Phosphoproteome of human RPE-1 cells overexpressing kinase-dead versus wild-type DYRK1A (1 to 299 of 4793)

The K188R mutation removes the catalytic lysine of the kinase DYRK1A and makes it inactive. Retinal pigment epithelial RPE-1 lines carrying doxycycline-inducible tagged DYRK1A were induced for 36 h, with either the kinase-dead or the wild-type form. The two lines were then compared, which isolates effects that depend on DYRK1A catalytic activity. Phosphopeptides were enriched with titanium dioxide and Fe-NTA and quantified with TMTpro tags.

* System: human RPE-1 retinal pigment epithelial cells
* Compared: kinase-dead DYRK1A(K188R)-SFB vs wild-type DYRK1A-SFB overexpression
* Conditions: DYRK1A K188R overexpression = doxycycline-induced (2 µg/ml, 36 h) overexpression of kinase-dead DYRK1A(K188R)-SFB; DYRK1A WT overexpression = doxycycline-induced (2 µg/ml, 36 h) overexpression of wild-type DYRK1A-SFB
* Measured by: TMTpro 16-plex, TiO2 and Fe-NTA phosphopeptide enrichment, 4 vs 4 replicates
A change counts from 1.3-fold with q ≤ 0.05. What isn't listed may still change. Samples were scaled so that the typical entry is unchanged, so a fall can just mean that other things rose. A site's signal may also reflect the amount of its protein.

Of 12027 phosphorylation sites tested, 2431 were higher and 2362 lower in “DYRK1A K188R overexpression” than in “DYRK1A WT overexpression”.

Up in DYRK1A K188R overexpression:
Symbol	Residue	Accession	Description	Factor	Replicates agreeing	q
NCAPD3	S1384	P42695	Condensin-2 complex subunit D3	23×	4/4	0.0003
KIF18B	T666	Q86Y91	Kinesin-like protein KIF18B	18×	4/4	0.0002
PTTG2	S165	Q9NZH5	Securin-2	15×	4/4	0.0003
NUCKS1	S181	Q9H1E3	Nuclear ubiquitous casein and cyclin-dependent kinase substrate 1	11×	4/4	0.007
BUB1B	S384	O60566	Mitotic checkpoint serine/threonine-protein kinase BUB1 beta	10×	4/4	4e-06
ERCC6L	S1134	Q2NKX8	DNA excision repair protein ERCC-6-like	9.7×	4/4	0.005
H1-5	T138	P16401	Histone H1.5	9.6×	4/4	6e-05
CIZ1	T840	Q9ULV3	Cip1-interacting zinc finger protein	8.7×	4/4	0.0001
MKI67	S374	P46013	Proliferation marker protein Ki-67	8.2×	4/4	0.0003
MKI67	S507	P46013	Proliferation marker protein Ki-67	8.2×	4/4	0.0001
PKMYT1	T455	Q99640	Membrane-associated tyrosine- and threonine-specific cdc2-inhibitory kinase	7.9×	4/4	0.0004
DACH1	S515 and/or S518	Q9UI36	Dachshund homolog 1	7.9×	4/4	0.03
ANLN	S661	Q9NQW6	Anillin	7.8×	4/4	0.0003
DBF4	T345	Q9UBU7	Protein DBF4 homolog A	7.5×	4/4	0.0002
RRM2	S20	P31350	Ribonucleoside-diphosphate reductase subunit M2	7.5×	4/4	6e-06
IRF2BP2	S462	Q7Z5L9	Interferon regulatory factor 2-binding protein 2	7.3×	4/4	0.004
H1-4	T146	P10412	Histone H1.4	7.3×	4/4	2e-06
RBL1	T369	P28749	Retinoblastoma-like protein 1	7.2×	4/4	0.0003
TPX2	S738	Q9ULW0	Targeting protein for Xklp2	7×	4/4	0.003
PRC1	S571	O43663	Protein regulator of cytokinesis 1	6.9×	4/4	0.0002
EIF5	T117	P55010	Eukaryotic translation initiation factor 5	6.7×	4/4	0.01
LRRC41	S155	Q15345	Leucine-rich repeat-containing protein 41	6.7×	4/4	0.002
TPX2	S186	Q9ULW0	Targeting protein for Xklp2	6.6×	4/4	0.03
LIG1	S141	P18858	DNA ligase 1	6.5×	4/4	0.0007
SKA3	S119	Q8IX90	Spindle and kinetochore-associated protein 3	6.5×	4/4	0.004
RB1	S807	P06400	Retinoblastoma-associated protein	6.5×	4/4	0.001
CDC20	S41	Q12834	Cell division cycle protein 20 homolog	6.4×	4/4	1e-05
PSIP1	S116	O75475	PC4 and SFRS1-interacting protein	6.4×	4/4	0.01
DTL	S656	Q9NZJ0	Denticleless protein homolog	6.3×	4/4	9e-05
RB1	T356	P06400	Retinoblastoma-associated protein	6.3×	4/4	3e-05
CCNE2	S21	O96020	G1/S-specific cyclin-E2	6.3×	4/4	0.0003
RBL1	S650	P28749	Retinoblastoma-like protein 1	6.3×	4/4	1e-05
CLSPN	S1289	Q9HAW4	Claspin	6.1×	4/4	0.0004
TK1	S13	P04183	Thymidine kinase	6.1×	4/4	2e-05
CDK1	Y15	P06493	Cyclin-dependent kinase 1	6×	4/4	2e-05
CENPF	S3023	P49454	Centromere protein F	6×	4/4	8e-05
GMNN	S49	O75496	Geminin	5.8×	4/4	0.0002
GTSE1	S594	Q9NYZ3	G2 and S phase-expressed protein 1	5.8×	4/4	0.0002
MKI67	T1315	P46013	Proliferation marker protein Ki-67	5.7×	4/4	0.0004
H1-4	S104	P10412	Histone H1.4	5.7×	4/4	0.02
LEO1	T629 and/or S637	Q8WVC0	RNA polymerase-associated protein LEO1	5.7×	4/4	0.0008
CDK1	T14	P06493	Cyclin-dependent kinase 1	5.7×	4/4	3e-05
LIG1	S76	P18858	DNA ligase 1	5.6×	4/4	0.006
ORC1	S287	Q13415	Origin recognition complex subunit 1	5.6×	4/4	0.0002
TFDP2	S42	Q14188	Transcription factor Dp-2	5.6×	4/4	3e-05
E2F8	S664	A0AVK6	Transcription factor E2F8	5.6×	4/4	0.001
LIG1	T183	P18858	DNA ligase 1	5.6×	4/4	0.006
RHPN2	S488	Q8IUC4	Rhophilin-2	5.6×	4/4	0.0005
NCAPG	S390	Q9BPX3	Condensin complex subunit 3	5.5×	4/4	0.003
STIL	S1135	Q15468	SCL-interrupting locus protein	5.5×	4/4	0.001
NSD2	T544	O96028	Histone-lysine N-methyltransferase NSD2	5.5×	4/4	2e-05
RIF1	S2157	Q5UIP0	Telomere-associated protein RIF1	5.5×	4/4	6e-05
SKA3	S155	Q8IX90	Spindle and kinetochore-associated protein 3	5.4×	4/4	0.0002
MKI67	S538	P46013	Proliferation marker protein Ki-67	5.4×	4/4	0.0005
CHTF18	S64	Q8WVB6	Chromosome transmission fidelity protein 18 homolog	5.4×	4/4	2e-05
DTL	S679	Q9NZJ0	Denticleless protein homolog	5.4×	4/4	5e-05
RPL12	S38	P30050	Large ribosomal subunit protein uL11	5.3×	4/4	1e-06
ASPM	S367	Q8IZT6	Abnormal spindle-like microcephaly-associated protein	5.3×	4/4	0.0005
RIF1	S2205	Q5UIP0	Telomere-associated protein RIF1	5.3×	4/4	8e-06
MCM4	S31	P33991	DNA replication licensing factor MCM4	5.2×	4/4	2e-06
CENPC	S96	Q03188	Centromere protein C	5.2×	4/4	0.0003
RBL1	S640	P28749	Retinoblastoma-like protein 1	5.2×	4/4	6e-06
ESPL1	S1508	Q14674	Separin	5.2×	4/4	0.0005
HMGA1	T53	P17096	High mobility group protein HMG-I/HMG-Y	5.2×	4/4	0.05
ORC6	T195	Q9Y5N6	Origin recognition complex subunit 6	5.2×	4/4	0.0002
CDC6	S45	Q99741	Cell division control protein 6 homolog	5.1×	4/4	0.0005
KIF2C	S187	Q99661	Kinesin-like protein KIF2C	5.1×	4/4	0.0002
NUF2	S171	Q9BZD4	Kinetochore protein Nuf2	5.1×	4/4	0.001
ZNF280C	T540	Q8ND82	Zinc finger protein 280C	5.1×	4/4	0.001
NIFK	T223	Q9BYG3	MKI67 FHA domain-interacting nucleolar phosphoprotein	5.1×	4/4	0.01
MKI67	S127	P46013	Proliferation marker protein Ki-67	5.1×	4/4	0.006
MKI67	S621	P46013	Proliferation marker protein Ki-67	5.1×	4/4	1e-05
OBI1	T524	Q5W0B1	ORC ubiquitin ligase 1	5.1×	4/4	0.0001
NCAPD3	T1415	P42695	Condensin-2 complex subunit D3	5.1×	4/4	0.0002
NBN	S432	O60934	Nibrin	5.1×	4/4	0.02
FAM76B	T215	Q5HYJ3	Protein FAM76B	5×	4/4	0.002
CENPC	S316	Q03188	Centromere protein C	5×	4/4	0.004
RPA1	S384	P27694	Replication protein A 70 kDa DNA-binding subunit	4.9×	4/4	0.0004
ANLN	S339	Q9NQW6	Anillin	4.9×	4/4	0.002
INCENP	S263	Q9NQS7	Inner centromere protein	4.9×	4/4	1e-05
CENPC	S89	Q03188	Centromere protein C	4.9×	4/4	7e-06
SMC1A	S970	Q14683	Structural maintenance of chromosomes protein 1A	4.8×	4/4	0.003
MYBL1	S458	P10243	Myb-related protein A	4.8×	4/4	0.0003
H1-4	S102	P10412	Histone H1.4	4.8×	4/4	0.007
KIF2C	S519	Q99661	Kinesin-like protein KIF2C	4.8×	4/4	0.0002
FANCA	S1449	O15360	Fanconi anemia group A protein	4.8×	4/4	0.003
LIN54	S310	Q6MZP7	Protein lin-54 homolog	4.8×	4/4	0.008
TCOF1	T1269	Q13428	Treacle protein	4.8×	4/4	5e-06
ASF1B	S198	Q9NVP2	Histone chaperone ASF1B	4.8×	4/4	0.0004
RBL1	S975	P28749	Retinoblastoma-like protein 1	4.8×	4/4	3e-06
BARD1	T299	Q99728	BRCA1-associated RING domain protein 1	4.8×	4/4	0.002
MSANTD2	S13	Q6P1R3	Myb/SANT-like DNA-binding domain-containing protein 2	4.7×	4/4	0.003
FANCI	S407	Q9NVI1	Fanconi anemia group I protein	4.7×	4/4	0.0003
TOP2A	S1374	P11388	DNA topoisomerase 2-alpha	4.7×	4/4	0.003
POLA2	T130	Q14181	DNA polymerase alpha subunit B	4.7×	4/4	0.0003
TERF1	T371	P54274	Telomeric repeat-binding factor 1	4.7×	4/4	0.0004
TK1	S231	P04183	Thymidine kinase	4.7×	4/4	0.003
HJURP	S486	Q8NCD3	Holliday junction recognition protein	4.7×	4/4	2e-05
TPR	T2116	P12270	Nucleoprotein TPR	4.7×	4/4	0.002
CLSPN	S83	Q9HAW4	Claspin	4.7×	4/4	4e-05
NSD2	S194	O96028	Histone-lysine N-methyltransferase NSD2	4.6×	4/4	3e-06
MKI67	S1115	P46013	Proliferation marker protein Ki-67	4.6×	4/4	3e-05
NASP	S421	P49321	Nuclear autoantigenic sperm protein	4.6×	4/4	0.002
RAB25	T68 and/or Y74	P57735	Ras-related protein Rab-25	4.6×	4/4	0.0001
FOSL1	S74	P15407	Fos-related antigen 1	4.6×	4/4	0.002
EHMT2	S119	Q96KQ7	Histone-lysine N-methyltransferase EHMT2	4.6×	4/4	0.0005
POLA1	S209	A0A087WU64	DNA polymerase	4.6×	4/4	7e-06
MKI67	T1801	P46013	Proliferation marker protein Ki-67	4.6×	4/4	0.01
NUF2	S247	Q9BZD4	Kinetochore protein Nuf2	4.5×	4/4	0.004
HELLS	S832	Q9NRZ9	Lymphoid-specific helicase	4.5×	4/4	8e-05
PKMYT1	S40	Q99640	Membrane-associated tyrosine- and threonine-specific cdc2-inhibitory kinase	4.5×	4/4	1e-05
MKI67	T2504	P46013	Proliferation marker protein Ki-67	4.5×	4/4	0.0003
ANLN	S141	Q9NQW6	Anillin	4.5×	4/4	3e-05
MKI67	S1118	P46013	Proliferation marker protein Ki-67	4.5×	4/4	0.002
MCM2	S40	P49736	DNA replication licensing factor MCM2	4.5×	4/4	3e-05
PCM1	S991	Q15154	Pericentriolar material 1 protein	4.4×	4/4	0.001
GPS1	T479	Q13098	COP9 signalosome complex subunit 1	4.4×	4/4	0.0002
SMTN	S277	P53814	Smoothelin	4.4×	4/4	0.003
TOP2A	S1377	P11388	DNA topoisomerase 2-alpha	4.4×	4/4	0.003
RBL1	S1041	P28749	Retinoblastoma-like protein 1	4.4×	4/4	6e-06
TACC3	S71	Q9Y6A5	Transforming acidic coiled-coil-containing protein 3	4.4×	4/4	1e-05
MACIR	S25	Q96GV9	Macrophage immunometabolism regulator	4.4×	4/4	0.0007
INCENP	S481	Q9NQS7	Inner centromere protein	4.4×	4/4	5e-05
DEK	T13	P35659	Protein DEK	4.3×	4/4	0.002
H1-10	S31	Q92522	Histone H1.10	4.3×	4/4	4e-06
ACD	S349	Q96AP0	Adrenocortical dysplasia protein homolog	4.3×	4/4	0.001
MCM3	S728	P25205	DNA replication licensing factor MCM3	4.3×	4/4	0.001
DBF4	S359	Q9UBU7	Protein DBF4 homolog A	4.3×	4/4	4e-05
KIF4A	S1186	O95239	Chromosome-associated kinesin KIF4A	4.3×	4/4	0.02
CENPF	S821	P49454	Centromere protein F	4.3×	4/4	0.05
TTK	S436	P33981	Dual specificity protein kinase TTK	4.3×	4/4	5e-05
USP36	S952	Q9P275	Ubiquitin carboxyl-terminal hydrolase	4.3×	4/4	0.0007
H1-4	T18	P10412	Histone H1.4	4.2×	4/4	3e-06
MTBP	S639	Q96DY7	Mdm2-binding protein	4.2×	4/4	0.0002
WDHD1	S407	O75717	WD repeat and HMG-box DNA-binding protein 1	4.2×	4/4	0.0003
RABL6	S402	Q3YEC7	Rab-like protein 6	4.2×	4/4	0.003
H3C15	S29	Q71DI3	Histone H3.2	4.2×	4/4	2e-06
MKI67	S2638	P46013	Proliferation marker protein Ki-67	4.2×	4/4	0.002
MGA	S1457	Q8IWI9	MAX gene-associated protein	4.2×	4/4	0.0001
SYNM	S384	O15061	Synemin	4.2×	4/4	0.005
MKI67	S357	P46013	Proliferation marker protein Ki-67	4.2×	4/4	2e-05
HIRIP3	S370	Q9BW71	HIRA-interacting protein 3	4.2×	4/4	0.02
CCDC93	S305	Q567U6	Coiled-coil domain-containing protein 93	4.2×	4/4	0.003

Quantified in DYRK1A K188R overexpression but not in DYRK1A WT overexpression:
Symbol	Residue	Accession	Protein name	Replicates detected
CCDC82	S131	Q8N4S0	Coiled-coil domain-containing protein 82	4/4
FOXM1	T726	Q08050	Forkhead box protein M1	4/4
MCM2	S181 and/or S187	P49736	DNA replication licensing factor MCM2	4/4
RIF1	S1810	Q5UIP0	Telomere-associated protein RIF1	4/4
FBF1	S403	Q8TES7	Fas-binding factor 1	4/4
GTF2F1	T156	P35269	General transcription factor IIF subunit 1	4/4
UNG	S12	P13051	Uracil-DNA glycosylase	4/4
NSL1	S4	Q96IY1	Kinetochore-associated protein NSL1 homolog	4/4
LMO7	S1197	Q8WWI1	LIM domain only protein 7	4/4
PKN3	T860	Q6P5Z2	Serine/threonine-protein kinase N3	4/4
TFEB	S469	P19484	Transcription factor EB	4/4
EIF1	S2	P41567	Eukaryotic translation initiation factor 1	4/4
KIAA1671	S1662	Q9BY89	Uncharacterized protein KIAA1671	4/4

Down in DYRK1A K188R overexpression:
Gene	Residue	Accession	Description	Factor	Replicates agreeing	q
RRS1	T56	Q15050	Ribosome biogenesis regulatory protein homolog	35×	4/4	6e-05
THOC1	T4	A0A087WWS1	THO complex subunit 1	16×	4/4	1e-05
MICAL1	S810	Q8TDZ2	[F-actin]-monooxygenase MICAL1	16×	4/4	0.02
PAF1	T200	Q8N7H5	RNA polymerase II-associated factor 1 homolog	15×	4/4	2e-05
VCP	S705	P55072	Transitional endoplasmic reticulum ATPase	14×	4/4	3e-05
JUP	S182	P14923	Junction plakoglobin	14×	4/4	6e-07
PDLIM4	S11	P50479	PDZ and LIM domain protein 4	13×	4/4	1e-06
TLN1	S1260	Q9Y490	Talin-1	12×	4/4	0.0002
ACSL3	S683	O95573	Fatty acid CoA ligase Acsl3	12×	4/4	3e-06
FILIP1L	T986	Q4L180	Filamin A-interacting protein 1-like	11×	4/4	1e-05
NUP35	S55	Q8NFH5	Nucleoporin NUP35	11×	4/4	3e-06
DIDO1	S1827	Q9BTC0	Death-inducer obliterator 1	11×	4/4	6e-06
SYNPO2	S604	Q9UMS6	Synaptopodin-2	10×	4/4	5e-06
DYRK1A	Y321	Q13627	Dual specificity tyrosine-phosphorylation-regulated kinase 1A	9.9×	4/4	9e-07
PRUNE2	S1842	Q8WUY3	Protein prune homolog 2	9.3×	4/4	9e-07
CNK3/IPCEF1	S873	G9CGD6	CNK3/IPCEF1 fusion protein	9.2×	4/4	9e-07
SLC12A4	S47	Q9UP95	Solute carrier family 12 member 4	8.7×	4/4	3e-05
MNAT1	S279	P51948	CDK-activating kinase assembly factor MAT1	8.2×	4/4	1e-05
POM121	S697	Q96HA1	Nuclear envelope pore membrane protein POM 121	8.1×	4/4	3e-06
DSP	S22	P15924	Desmoplakin	8.1×	4/4	2e-06
SEC31A	S1163	O94979	Protein transport protein Sec31A	7.8×	4/4	8e-07
CAMK2D	S472	Q13557	Calcium/calmodulin-dependent protein kinase type II subunit delta	7.6×	4/4	3e-06
SRSF9	S195	Q13242	Serine/arginine-rich splicing factor 9	7.5×	3/3	0.04
CPSF7	S60	Q8N684	Cleavage and polyadenylation specificity factor subunit 7	7.5×	4/4	0.03
FAM117A	S67	Q9C073	Protein FAM117A	7.4×	4/4	1e-06
LMO7	S1586	Q8WWI1	LIM domain only protein 7	7.3×	4/4	3e-06
SPTBN1	T2195	Q01082	Spectrin beta chain, non-erythrocytic 1	7.3×	4/4	3e-06
ZNF609	T381	O15014	Zinc finger protein 609	7.3×	4/4	2e-06
C18orf8	T278	A0A087WZD4	Regulator of MON1-CCZ1 complex	7.2×	4/4	1e-05
FILIP1L	S1000	Q4L180	Filamin A-interacting protein 1-like	7.2×	4/4	0.0001
VCL	S346	P18206	Vinculin	6.8×	4/4	2e-06
SVIL	S319	O95425	Supervillin	6.6×	4/4	2e-05
DDX1	S481	Q92499	ATP-dependent RNA helicase DDX1	6.6×	4/4	5e-06
NAA30	S152	Q147X3	N-alpha-acetyltransferase 30	6.6×	4/4	2e-06
GTF2F1	T446	P35269	General transcription factor IIF subunit 1	6.6×	4/4	8e-07
RRBP1	S1409	Q9P2E9	Ribosome-binding protein 1	6.5×	4/4	0.01
DBN1	T331	Q16643	Drebrin	6.5×	4/4	9e-07
PSMD4	S242	P55036	26S proteasome non-ATPase regulatory subunit 4	6.5×	4/4	8e-06
NSF	S739	P46459	Vesicle-fusing ATPase	6.2×	4/4	0.002
TLN1	T1263	Q9Y490	Talin-1	6.1×	4/4	0.0006
SEPT5	S280	C9JM82	Septin-5	6×	4/4	0.0005
ACSL4	S674	O60488	Long-chain-fatty-acid--CoA ligase 4	6×	4/4	3e-06
LMOD1	S85	P29536	Leiomodin-1	5.9×	4/4	1e-06
GAPVD1	T390	Q14C86	GTPase-activating protein and VPS9 domain-containing protein 1	5.8×	4/4	3e-06
SYNPO2	S906	Q9UMS6	Synaptopodin-2	5.6×	4/4	5e-06
SGTA	T303	O43765	Small glutamine-rich tetratricopeptide repeat-containing protein alpha	5.6×	4/4	3e-06
SQSTM1	S28	Q13501	Sequestosome-1	5.6×	4/4	0.0004
CCDC149	S414	Q6ZUS6	Coiled-coil domain-containing protein 149	5.5×	4/4	0.0002
PALMD	S385	Q9NP74	Palmdelphin	5.5×	4/4	5e-06
PALLD	S1101	Q8WX93	Palladin	5.5×	4/4	0.002
MPLKIP	S40	Q8TAP9	M-phase-specific PLK1-interacting protein	5.4×	4/4	4e-06
BCL2L13	S444	Q9BXK5	Bcl-2-like protein 13	5.4×	4/4	0.0002
HIF1A	S392	F8W9L0	Hypoxia-inducible factor 1-alpha	5.4×	4/4	2e-05
ZMYM2	T840	Q9UBW7	Zinc finger MYM-type protein 2	5.3×	4/4	0.02
LMO7	S1593	Q8WWI1	LIM domain only protein 7	5.3×	4/4	3e-06
PHLDB2	S73	Q86SQ0	Pleckstrin homology-like domain family B member 2	5.3×	4/4	3e-06
TEX10	T29	Q9NXF1	Testis-expressed protein 10	5.3×	4/4	8e-06
LMOD1	S555	P29536	Leiomodin-1	5.3×	4/4	1e-05
EIF4ENIF1	S577	Q9NRA8	Eukaryotic translation initiation factor 4E transporter	5.3×	4/4	3e-06
RNF169	S292	Q8NCN4	E3 ubiquitin-protein ligase RNF169	5.3×	4/4	1e-05
RFTN1	S224	Q14699	Raftlin	5.3×	4/4	4e-06
RPRD2	T980	Q5VT52	Regulation of nuclear pre-mRNA domain-containing protein 2	5.3×	4/4	1e-05
BNIP3	T111	F6RP06	BCL2/adenovirus E1B 19 kDa protein-interacting protein 3	5.2×	4/4	3e-06
SET	S7	Q01105	Protein SET	5.2×	4/4	1e-06
MRC2	S1458	Q9UBG0	C-type mannose receptor 2	5.2×	4/4	3e-05
PHRF1	S814	Q9P1Y6	PHD and RING finger domain-containing protein 1	5.2×	4/4	3e-06
SYNPO2	S365	Q9UMS6	Synaptopodin-2	5.2×	4/4	1e-05
ATG9A	S656	Q7Z3C6	Autophagy-related protein 9A	5.1×	4/4	5e-06
KRT8	S37	P05787	Keratin, type II cytoskeletal 8	5.1×	4/4	3e-06
NCOR2	S1558	C9JFD3	Nuclear receptor corepressor 2	5.1×	4/4	0.003
FHIP2B	S736	Q86V87	FHF complex subunit HOOK-interacting protein 2B	5×	4/4	3e-05
NOL9	S487	Q5SY16	Polynucleotide 5'-hydroxyl-kinase NOL9	5×	4/4	3e-06
LIMA1	T337	Q9UHB6	LIM domain and actin-binding protein 1	5×	4/4	0.04
ACKR3	S360	P25106	Atypical chemokine receptor 3	5×	4/4	1e-05
ANK2	S3823	Q01484	Ankyrin-2	5×	4/4	0.0002
SND1	S781	Q7KZF4	Staphylococcal nuclease domain-containing protein 1	4.9×	4/4	7e-06
POM121	S269	Q96HA1	Nuclear envelope pore membrane protein POM 121	4.9×	4/4	3e-06
LIMCH1	S670	Q9UPQ0	LIM and calponin homology domains-containing protein 1	4.9×	4/4	0.0001
PARP4	S1340	Q9UKK3	Protein mono-ADP-ribosyltransferase PARP4	4.8×	4/4	7e-06
CRKL	S107	P46109	Crk-like protein	4.8×	4/4	1e-05
FAM117A	S29	Q9C073	Protein FAM117A	4.8×	4/4	1e-05
ABLIM1	S89	J3QSX6	Actin-binding LIM protein 1	4.8×	4/4	4e-06
MYRF	S294	Q9Y2G1	Myelin regulatory factor	4.8×	3/3	0.006
VCL	S566	P18206	Vinculin	4.6×	4/4	4e-06
LMNB2	T34	Q03252	Lamin-B2	4.6×	4/4	8e-06
SIPA1L1	S1197	O43166	Signal-induced proliferation-associated 1-like protein 1	4.6×	4/4	1e-05
PKHD1L1	T3244	Q86WI1	Fibrocystin-L	4.6×	4/4	0.004
CEP170B	S712	J3KQR7	Centrosomal protein of 170 kDa protein B	4.6×	4/4	2e-06
SLC12A4	S46	Q9UP95	Solute carrier family 12 member 4	4.5×	4/4	0.0005
NUP214	S657	P35658	Nuclear pore complex protein Nup214	4.5×	4/4	6e-06
CTNNB1	S191	P35222	Catenin beta-1	4.4×	4/4	8e-05
PARP4	T101	Q9UKK3	Protein mono-ADP-ribosyltransferase PARP4	4.4×	4/4	1e-05
HDLBP	S31	Q00341	Vigilin	4.4×	4/4	0.02
PARP4	S1335	Q9UKK3	Protein mono-ADP-ribosyltransferase PARP4	4.4×	4/4	9e-06
SIPA1L3	S100	O60292	Signal-induced proliferation-associated 1-like protein 3	4.4×	4/4	0.0002
PCDH7	S1000	O60245	Protocadherin-7	4.4×	4/4	7e-06
PCDH7	S1011	O60245	Protocadherin-7	4.4×	4/4	4e-06
MAP1A	S1818	P78559	Microtubule-associated protein 1A	4.4×	4/4	8e-06
LZTS3	T648	O60299	Leucine zipper putative tumor suppressor 3	4.3×	4/4	3e-06
ARID1B	S1625	Q8NFD5	AT-rich interactive domain-containing protein 1B	4.3×	4/4	9e-06
USP20	S413	Q9Y2K6	Ubiquitin carboxyl-terminal hydrolase 20	4.3×	4/4	1e-05
ARMCX3	S110	Q9UH62	Armadillo repeat-containing X-linked protein 3	4.2×	4/4	6e-06
EPB41L1	S784	Q9H4G0	Band 4.1-like protein 1	4.2×	4/4	0.0003
KRT18	S305	P05783	Keratin, type I cytoskeletal 18	4.2×	4/4	7e-06
SYNPO	S548	Q8N3V7	Synaptopodin	4.2×	4/4	0.006
SYNPO2	S363	Q9UMS6	Synaptopodin-2	4.2×	4/4	1e-05
MTCL1	S1399	Q9Y4B5	Microtubule cross-linking factor 1	4.1×	4/4	5e-06
TLN1	S729	Q9Y490	Talin-1	4.1×	4/4	5e-06
KRT18	S100	P05783	Keratin, type I cytoskeletal 18	4.1×	4/4	7e-06
NEDD4L	S303	Q96PU5	E3 ubiquitin-protein ligase NEDD4-like	4.1×	4/4	0.0003
RFX3	S155	P48380	Transcription factor RFX3	4.1×	4/4	0.0002
RRP7A	S19	Q9Y3A4	Ribosomal RNA-processing protein 7 homolog A	4×	4/4	0.04
CLIP2	S923	Q9UDT6	CAP-Gly domain-containing linker protein 2	4×	4/4	2e-05
TNS3	S1149	Q68CZ2	Tensin-3	4×	4/4	7e-05
ITSN1	S902	Q15811	Intersectin-1	4×	4/4	0.003
ZNF275	S76	Q9NSD4	Zinc finger protein 275	4×	4/4	1e-05
MAP1A	S1812	P78559	Microtubule-associated protein 1A	3.9×	4/4	5e-06
NDUFV3	S105	P56181	NADH dehydrogenase [ubiquinone] flavoprotein 3, mitochondrial	3.9×	4/4	4e-06
PKD2	S166	Q13563	Polycystin-2	3.9×	4/4	3e-06
PTDSS2	S16	Q9BVG9	Phosphatidylserine synthase 2	3.9×	4/4	1e-05
EXD2	S407	Q9NVH0	Exonuclease 3'-5' domain-containing protein 2	3.9×	4/4	2e-05
IFT88	Y378	Q13099	Intraflagellar transport protein 88 homolog	3.9×	4/4	0.04
KDM1A	T841	O60341	Lysine-specific histone demethylase 1A	3.8×	4/4	0.0006
CTDP1	T753	Q9Y5B0	RNA polymerase II subunit A C-terminal domain phosphatase	3.8×	4/4	6e-05
FILIP1L	T994	Q4L180	Filamin A-interacting protein 1-like	3.8×	4/4	0.0001
DIXDC1	T612	Q155Q3	Dixin	3.8×	4/4	4e-05
DOT1L	S471	Q8TEK3	Histone-lysine N-methyltransferase, H3 lysine-79 specific	3.8×	4/4	5e-06
CDH6	S786	P55285	Cadherin-6	3.8×	4/4	4e-06
TANC1	S270	Q9C0D5	Protein TANC1	3.8×	4/4	3e-06
PCDH7	S974	O60245	Protocadherin-7	3.8×	4/4	3e-06
KRT18	S30	P05783	Keratin, type I cytoskeletal 18	3.8×	4/4	0.0001
KRT8	S258	P05787	Keratin, type II cytoskeletal 8	3.8×	4/4	3e-05
NUP153	S619	P49790	Nuclear pore complex protein Nup153	3.8×	4/4	5e-05
USP36	S939	Q9P275	Ubiquitin carboxyl-terminal hydrolase	3.7×	4/4	0.0004
CBL	S452	P22681	E3 ubiquitin-protein ligase CBL	3.7×	4/4	0.0001
PDGFRB	S1104	P09619	Platelet-derived growth factor receptor beta	3.7×	4/4	2e-05
ASPSCR1	S502	Q9BZE9	Tether containing UBX domain for GLUT4	3.7×	4/4	6e-06
PML	S518	P29590	Protein PML	3.7×	4/4	6e-06
EIF2AK4	S1040	Q9P2K8	Eukaryotic translation initiation factor 2-alpha kinase 4	3.7×	4/4	0.002
PALLD	S1121	Q8WX93	Palladin	3.7×	4/4	1e-05
ERC1	S730	Q8IUD2	ELKS/Rab6-interacting/CAST family member 1	3.7×	4/4	3e-05
LPIN2	T291	Q92539	Phosphatidate phosphatase LPIN2	3.7×	4/4	1e-05
PKP4	S221	Q99569	Plakophilin-4	3.7×	4/4	9e-06

Sites higher in kinase-dead cells are mostly cell-cycle and mitotic phosphorylations, such as those on MKI67, TPX2, BUB1B, RB1, CDC20 and FOXM1. This fits active DYRK1A suppressing proliferation. Sites lower in kinase-dead cells include DYRK1A Y321 and sites on actin and junction proteins such as MICAL1, PDLIM4, TLN1, SYNPO2, JUP and DSP.